Title: Bordetella pertussis rpoZ DNA-directed RNA polymerase subunit omega

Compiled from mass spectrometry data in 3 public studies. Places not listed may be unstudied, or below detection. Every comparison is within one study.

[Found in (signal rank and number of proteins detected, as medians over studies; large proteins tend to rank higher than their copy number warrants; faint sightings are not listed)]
cultured cells; #730 of 1900 (2 studies, 390 to 1100)

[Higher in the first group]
Bordetella pertussis Tohama I cultured in Steiner-Scholte medium | iron-depleted vs iron-replete medium, wild type | quantified only in WT iron-depleted (n=4)
Bordetella pertussis Tohama I cultured in Steiner-Scholte medium | iron-depleted vs iron-replete medium, hfq mutant | quantified only in hfq mutant iron-depleted (n=4)